**PC 18:0_20:4;O3**

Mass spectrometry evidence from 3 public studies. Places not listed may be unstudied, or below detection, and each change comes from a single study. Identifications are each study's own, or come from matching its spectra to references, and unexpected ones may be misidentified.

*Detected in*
- MDA-MB-231 cells (Homo sapiens) — 1 study
- liver (Mus musculus) — 1 study

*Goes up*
- 1 µM RSL3 vs DMSO, 4 h — human MDA-MB-231 breast cancer cells — 4.1x (n=3)
- 10 µM RSL3 vs DMSO, 4 h — human MDA-MB-231 breast cancer cells — 5.3x (n=3)
- 10 µM RSL3 vs DMSO, 6 h — human MDA-MB-231 breast cancer cells — 3.2x (n=3)
- 1 µM RSL3 vs DMSO, 2 h, in control shRNA cells — human MDA-MB-231 breast cancer cells — 4.4x (n=3)
- 10 µM RSL3 vs DMSO, 2 h, in control shRNA cells — human MDA-MB-231 breast cancer cells — 2.6x (n=3)
- 1 µM RSL3 (2 h) vs DMSO — human MDA-MB-231 breast cancer cells — 2.6x (n=6)
- 1 µM compound 1 (2 h) vs DMSO — human MDA-MB-231 breast cancer cells — 45x (n=3)
- 3 µM compound 1 (2 h) vs DMSO — human MDA-MB-231 breast cancer cells — 39x (n=3)
- 10 µM compound 1 (2 h) vs DMSO — human MDA-MB-231 breast cancer cells — 40x (n=3); this study has 3 more such comparisons

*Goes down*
- Zeb1 knockdown vs control shRNA, 1 µM RSL3, 2 h — human MDA-MB-231 breast cancer cells — 34x (n=3)